msra-1, peptide-methionine (S)-S-oxide reductase in Caenorhabditis elegans [O02089]

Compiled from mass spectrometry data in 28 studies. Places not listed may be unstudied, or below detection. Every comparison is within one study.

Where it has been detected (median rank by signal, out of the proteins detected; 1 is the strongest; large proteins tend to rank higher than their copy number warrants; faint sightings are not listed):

- whole body  rank 160 of 4700 (7 studies, 86 to 2400)
- whole animal  rank 260 of 4300 (5 studies, 95 to 360)
- whole organism  rank 260 of 4100 (6 studies, 140 to 640)
- adult worm  rank 200 of 2100 (1 study)
- intestine  rank 300 of 2100 (1 study)
- young adult  rank 380 of 3000 (4 studies, 200 to 2200)
- dauer larva  rank 630 of 3100 (1 study)
- gonad  rank 580 of 2500 (1 study)
- larva  rank 1000 of 3300 (1 study)
- whole worm  rank 800 of 1400 (1 study)

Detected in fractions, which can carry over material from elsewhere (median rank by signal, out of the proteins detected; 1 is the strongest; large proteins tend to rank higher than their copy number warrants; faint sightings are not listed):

- whole-animal lysate, soluble fraction  rank 170 of 4000 (1 study)
- whole-animal lysate, insoluble fraction  rank 210 of 2700 (1 study)
- whole animal, insoluble fraction  rank 880 of 3900 (1 study)

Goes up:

- daf-2(e1370) vs wild type, both at day 15 of adulthood [whole adult C. elegans worms]: 1.6-fold (n=4)

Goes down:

- adult day 10 vs adult day 1 [single whole adult Caenorhabditis elegans worms]: 5.2-fold (n=10)
- adult day 10 vs adult day 5 [single whole adult Caenorhabditis elegans worms]: 4-fold (n=10)
- L3 larvae (exiting dauer) vs dauer larvae [whole daf-2(e1370) mutant Caenorhabditis elegans larvae]: 2.9-fold (n=3)
- day 6 vs day 0, wild type [insoluble protein aggregates from Caenorhabditis elegans]: 3.4-fold (n=3)
- ufd-3 mutant vs wild type [whole Caenorhabditis elegans worms]: 2.7-fold (n=3)
- ncl-1 RNAi vs control RNAi at adult day 2 [whole adult Caenorhabditis elegans worms fed E. coli HT115]: 1.7-fold (n=5)
- adult day 12 vs adult day 2, both control RNAi [whole adult Caenorhabditis elegans worms fed E. coli HT115]: 1.6-fold (n=5)
- Pseudomonas aeruginosa PA14 infection vs E. coli OP50 in wild-type worms [whole adult Caenorhabditis elegans wild-type N2 worms]: 2.1-fold (n=5)
- Pseudomonas aeruginosa PA14 infection vs E. coli OP50 in npr-8 mutant worms [whole adult Caenorhabditis elegans npr-8 mutant worms]: 3.1-fold (n=5)
- vhl-1(ok161) mutant vs wild type [young adult Caenorhabditis elegans worms]: 1.8-fold (n=3)
- 200 µg/mL silica nanoparticles vs water mock control [whole 4-day-old adult Caenorhabditis elegans EG1285 unc-47p::GFP GABAergic reporter worms]: 1.6-fold (n=6)

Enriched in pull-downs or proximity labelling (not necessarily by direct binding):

- GCN-1 pull-down vs N2 control [GFP-Trap pull-downs from Caenorhabditis elegans]: 17-fold (n=3)

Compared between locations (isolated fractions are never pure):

- gonad vs intestine, single-worm tissue [Caenorhabditis elegans]: 3-fold lower (n=6)
- gonad vs intestine, tissue pooled from five worms [Caenorhabditis elegans]: 1.9-fold lower (n=4)